Title: Cortactin, Cortactin, isoform A, Drosophila melanogaster [Q9VDF4]

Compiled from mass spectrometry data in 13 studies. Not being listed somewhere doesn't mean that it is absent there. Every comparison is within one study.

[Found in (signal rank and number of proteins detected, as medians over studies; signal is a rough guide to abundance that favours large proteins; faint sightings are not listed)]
S2R+ cells [no. 760 of 4200 (1 study)]
head [no. 1200 of 5300 (3 studies, 1200 to 1300)]
testis [no. 1300 of 5700 (1 study)]
S2 cells [no. 720 of 1400 (1 study)]
S2 cells (Drosophila melanogaster with Cricket paralysis virus) [no. 730 of 1400 (1 study)]
prepupa [no. 1700 of 6900 (1 study)]
whole body [no. 2100 of 4900 (2 studies, 1800 to 2300)]
larva [no. 2500 of 5100 (2 studies, 2000 to 2900)]

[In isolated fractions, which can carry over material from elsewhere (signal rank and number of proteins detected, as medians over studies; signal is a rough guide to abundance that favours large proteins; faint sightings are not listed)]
L2-4 cells, soluble nuclear extract [no. 260 of 3800 (1 study)]
L2-4 cells, chromatin [no. 290 of 3400 (1 study)]
L2-4 cells, membranes [no. 690 of 3900 (1 study)]
L2-4 cells, cytoplasm [no. 650 of 3300 (1 study)]

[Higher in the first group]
P. entomophila infection (16 h) vs uninfected — dissected guts of adult female Drosophila melanogaster — 1.6× (n=5)

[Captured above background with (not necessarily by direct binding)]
cytosolic V5-TurboID vs lacZ without TurboID — NeutrAvidin pull-downs of biotinylated proteins from fat body of Drosophila melanogaster larvae 0 h after wing imaginal disc ablation — 10× (n=3)
cytosolic V5-TurboID vs lacZ without TurboID — NeutrAvidin pull-downs of biotinylated proteins from fat body of non-ablated Drosophila melanogaster larvae, sampled at the 0 h time point — quantified only in cytosolic V5-TurboID (n=3)
MIM-Emerald pull-down vs yw control pull-down — anti-GFP pull-downs from salivary glands of third instar Drosophila melanogaster larvae — 6.9× (n=4)